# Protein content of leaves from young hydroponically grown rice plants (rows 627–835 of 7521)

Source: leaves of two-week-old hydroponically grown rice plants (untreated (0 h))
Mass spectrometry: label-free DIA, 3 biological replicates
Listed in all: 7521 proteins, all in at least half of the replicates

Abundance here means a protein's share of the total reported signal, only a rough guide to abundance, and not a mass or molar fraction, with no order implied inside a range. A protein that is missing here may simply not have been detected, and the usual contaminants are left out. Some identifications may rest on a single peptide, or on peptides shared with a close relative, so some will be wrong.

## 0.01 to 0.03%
ACBP2 – Acyl-CoA-binding domain-containing protein 2
ACC1 – Acetyl-CoA carboxylase 1
ACC2 – Acetyl-CoA carboxylase 2
ACT7 – Actin-7
AIP1 – DEAD-box ATP-dependent RNA helicase 56
APX6 – Probable L-ascorbate peroxidase 6, chloroplastic/mitochondrial
B1029H08.20 – B12D protein
B1130H05.5 – Glycine-rich RNA-binding protein, putative
BGLU30 – Beta-glucosidase 30
CHI – Chalcone--flavanone isomerase
CHLI – Magnesium-chelatase subunit ChlI, chloroplastic
CHLP – Geranylgeranyl diphosphate reductase, chloroplastic
EIF4A3B/EIF4A3A – Eukaryotic initiation factor 4A-III homolog B
FAH – Fumarylacetoacetase
GDH1 – Glutamate dehydrogenase 1, mitochondrial
GF14A – 14-3-3-like protein GF14-A
GF14B – 14-3-3-like protein GF14-B
GRXC6 – Glutaredoxin-C6
GSTU6 – Probable glutathione S-transferase GSTU6
HEMC – Porphobilinogen deaminase, chloroplastic
HSP81-1 – Heat shock protein 81-1
LOC_Os11g06880 – 4-coumarate--CoA ligase
LOC_Os12g16220 – Isoflavone reductase, putative, expressed
LSM5 – U6 snRNA-associated Sm-like protein LSm5
MSRA2-1 – Peptide methionine sulfoxide reductase A2-1
MSRB5 – Peptide methionine sulfoxide reductase B5
NAD9 – NADH dehydrogenase [ubiquinone] iron-sulfur protein 3
OEP24 – Outer envelope pore protein 24, chloroplastic
OJ1065_B06.19-1 – Chlorophyll a-b binding protein, chloroplastic
OJ1066_B03.121-1 – transaldolase
OJ1081D05.4 – Transmembrane 9 superfamily member
OJ1134F05.4 – Phosphoserine aminotransferase
OJ1612_A04.101 – isopentenyl-diphosphate Delta-isomerase
OJ1643_A10.33-1 – Carboxypeptidase
OJ1656_E11.137 – Os07g0175600 protein
OJ1714_H10.149 – Cell death associated protein
OPR1 – 12-oxophytodienoate reductase 1
Os01g0173100 – Os01g0173100 protein
Os01g0260700 – Os01g0260700 protein
Os01g0276100 – Isocitrate dehydrogenase
Os01g0348600 – Os01g0348600 protein
Os01g0357100 – Ferredoxin--nitrite reductase, chloroplastic
Os01g0528800 – Cinnamyl alcohol dehydrogenase
Os01g0618100 – Os01g0618100 protein
Os01g0679700/Os05g0557000 – Large ribosomal subunit protein eL43z
Os01g0713200 – Beta-1,3-glucanase
Os01g0739000 – Mitochondrial processing peptidase
Os01g0822900 – Non-specific lipid-transfer protein
Os01g0851700 – Alpha-1,4 glucan phosphorylase
Os01g0933900 – glutathione transferase
Os01g0940800 – Beta-1,3-glucanase
Os01g0953600 – Probable NADPH:quinone oxidoreductase 1
Os02g0137200 – Large ribosomal subunit protein uL3c
Os02g0175600 – 60S ribosomal protein L27a
Os02g0198600 – DNA-damage inducible protein
Os02g0203700 – Os02g0203700 protein
Os02g0244700 – phosphoenolpyruvate carboxylase
Os02g0308400 – Fasciclin-like arabinogalactan-protein
Os02g0532500 – Germin-like protein 2-4
Os02g0644100 – Os02g0644100 protein
Os02g0664000 – Glutathione peroxidase
Os02g0686400 – aspartate--tRNA ligase
Os02g0690800 – Os02g0690800 protein
Os02g0717300 – Os02g0717300 protein
Os02g0754300 – Large ribosomal subunit protein uL29c
Os02g0761900 – 4-hydroxy-4-methyl-2-oxoglutarate aldolase
Os02g0788400 – Eukaryotic translation initiation factor 3 subunit G
Os02g0792800 – Os02g0792800 protein
Os02g0818000 – Os02g0818000 protein
Os02g0830100 – oligopeptidase A
Os03g0141000 – Os03g0141000 protein
Os03g0196800 – Os03g0196800 protein
Os03g0214600 – Os03g0214600 protein
Os03g0219900 – Os03g0219900 protein
Os03g0240500 – Translocase of chloroplast
Os03g0265400 – Large ribosomal subunit protein uL4c
Os03g0276500 – Os03g0276500 protein
Os03g0296400 – Os03g0296400 protein
Os03g0297100 – 40S ribosomal protein S7
Os03g0315800 – Os03g0315800 protein
Os03g0344100 – Os03g0344100 protein
Os03g0390000 – 40S ribosomal protein S6
Os03g0452300 – Small ribosomal subunit protein uS5c
Os03g0700700 – Probable linoleate 9S-lipoxygenase 4
Os03g0851100 – Elongation factor Tu
Os04g0165700 – Cysteine synthase
Os04g0310500 – Os04g0310500 protein
Os04g0338000 – Probable aldo-keto reductase 2
Os04g0386600 – OSJNBa0044M19.9 protein
Os04g0394200 – dihydrolipoyllysine-residue succinyltransferase
Os04g0423400 – OSJNBb0088C09.10 protein
Os04g0444600 – OSJNBa0027P08.4 protein
Os04g0445200 – Os04g0445200 protein
Os04g0461100 – OSJNBa0072F16.12 protein
Os04g0465600 – OSJNBb0048E02.12 protein
Os04g0473400 – 60S ribosomal protein L6
Os04g0535600 – beta-fructofuranosidase
Os04g0551800 – T-complex protein 1 subunit alpha
Os04g0601700 – V-type proton ATPase subunit G
Os04g0602100 – Os04g0602100 protein
Os05g0113900 – Probable histone H2A.6
Os05g0162000 – Peroxidase
Os05g0292800 – Os05g0292800 protein
Os05g0349500 – Os05g0349500 protein
Os05g0388500 – Ribosomal protein
Os05g0388600 – Os05g0388600 protein
Os05g0410200 – Os05g0410200 protein
Os05g0503300 – assimilatory sulfite reductase (ferredoxin)
Os05g0582800 – Carboxypeptidase
Os05g0593100 – V-type proton ATPase subunit C
Os05g0593200 – Os05g0593200 protein
Os06g0114500 – Os06g0114500 protein
Os06g0133900 – 3-phosphoshikimate 1-carboxyvinyltransferase
Os06g0196600 – 3-oxoacyl-[acyl-carrier-protein] synthase
Os06g0214850 – Os06g0214850 protein
Os06g0221200 – Annexin
Os06g0247800 – dynamin GTPase
Os06g0547400 – Peroxidase
Os06g0571400 – Elongation factor 1-gamma 3
Os06g0663800 – peptidylprolyl isomerase
Os06g0678651 – Os06g0678651 protein
Os07g0147500 – Photosystem II 10 kDa polypeptide, chloroplastic
Os07g0680300 – Os07g0680300 protein
Os07g0691200 – Os07g0691200 protein
Os08g0431300 – Dihydrolipoamide acetyltransferase component of pyruvate dehydrogenase complex
Os08g0434300 – Malate dehydrogenase
Os08g0550100 – 21D7
Os09g0279400 – Os09g0279400 protein
Os09g0402100 – DNA binding protein PF1
Os09g0484200 – Os09g0484200 protein
Os09g0514600 – Os09g0514600 protein
Os10g0189100 – phosphoglucomutase (alpha-D-glucose-1,6-bisphosphate-dependent)
Os10g0390500 – alanine transaminase
Os10g0415600 – Acylamino-acid-releasing enzyme 1
Os10g0461100 – Os10g0461100 protein
Os10g0511400 – Os10g0511400 protein
Os10g0530400 – Glutathione S-transferase
Os10g0578000 – Os10g0578000 protein
Os11g0595200 – Os11g0595200 protein
Os11g0707000 – Ribulose bisphosphate carboxylase/oxygenase activase, chloroplastic
Os12g0183300 – 3'(2'),5'-bisphosphate nucleotidase
Os12g0207500 – ATP synthase subunit beta
Os12g0235800 – argininosuccinate synthase
Os12g0278800 – Zinc finger CCCH domain-containing protein 65
Os12g0443700 – proline--tRNA ligase
Os12g0555200 – Os12g0555200 protein
Os12g0575000 – Os12g0575000 protein
OSJNBa0006L06.3 – 60S ribosomal protein L21
OSJNBa0014O06.16 – Os03g0209000 protein
OSJNBa0032G11.6 – Os03g0843400 protein
OSJNBa0057L21.3 – Chloroplast chaperonin
OSJNBa0071I20.6 – Os10g0170200 protein
OSJNBa0095J15.9 – Gypsy retrotransposon integrase-like protein 1
OSJNBb0060I05.14 – Os10g0536500 protein
OSJNBb0060M15.2 – sulfate adenylyltransferase
OSJNBb0081K01.9 – Os03g0756000 protein
OsJ_02248 – peptidylprolyl isomerase
OsJ_02689 – TGB12K interacting protein 3
OsJ_05968 – 40S ribosomal protein S24
OsJ_06647 – Prefoldin subunit 1
OsJ_08480 – 4-hydroxy-4-methyl-2-oxoglutarate aldolase
OsJ_08701 – Translation initiation factor IF-3
OsJ_10089 – Small nuclear ribonucleoprotein Sm D3
OsJ_12727 – 30S ribosomal protein S9
OsJ_14493 – 3-oxoacyl-[acyl-carrier-protein] reductase
OsJ_15076 – Prohibitin
OsJ_15609 – Elongation factor G, chloroplastic
OsJ_16095 – 26S proteasome non-ATPase regulatory subunit 1 homolog
OsJ_19146 – NADH dehydrogenase [ubiquinone] flavoprotein 2, mitochondrial
OsJ_19827 – Acetyltransferase component of pyruvate dehydrogenase complex
OsJ_20703 – fructokinase
OsJ_21474 – Reticulon-like protein
OsJ_26180 – Sesquiterpene synthase
OsJ_27139 – peptidylprolyl isomerase
OsJ_29181 – glucan endo-1,3-beta-D-glucosidase
OsJ_30173 – Acyl carrier protein
OsJ_30388 – NADP-dependent oxidoreductase domain-containing protein
OsJ_30891 – Alanine--tRNA ligase
OsJ_32527 – Eukaryotic translation initiation factor 3 subunit B
OsJ_35468 – Uncharacterized protein
OsJ_36388 – Lumazine-binding domain-containing protein
P0046D03.138 – Prohibitin
P0460E08.25 – Os01g0761000 protein
P0582D05.112 – Cold shock protein-1
P0585H11.104 – Dirigent protein
P0698A10.10-1 – Cytosolic factor-like protein
PAA1 – Proteasome subunit alpha type-6
PAB1 – Proteasome subunit alpha type-2
PAF1 – Proteasome subunit alpha type-1
PAP2 – Probable plastid-lipid-associated protein 2, chloroplastic
PDC2 – Pyruvate decarboxylase 2
petG – Cytochrome b6-f complex subunit 5
PIP1-2 – Probable aquaporin PIP1-2
PIP2-2 – Probable aquaporin PIP2-2
PIP2-6 – Probable aquaporin PIP2-6
PPDK1 – Pyruvate, phosphate dikinase 1, chloroplastic
PRXIIC – Peroxiredoxin-2C
R40G2 – Ricin B-like lectin R40G2
rpl14 – Large ribosomal subunit protein uL14c
RPL18 – Large ribosomal subunit protein uL18c
rpl2-A – Large ribosomal subunit protein uL2cz/uL2cy
RPS21 – Small ribosomal subunit protein eS21
rps3 – Small ribosomal subunit protein uS3c
SDH1 – Succinate dehydrogenase [ubiquinone] flavoprotein subunit, mitochondrial
SGT1 – Protein SGT1 homolog
SPS1 – Probable sucrose-phosphate synthase 1
SPS4 – Probable sucrose-phosphate synthase 4
TROL – Protein THYLAKOID RHODANESE-LIKE, chloroplastic
TUBA1 – Tubulin alpha-1 chain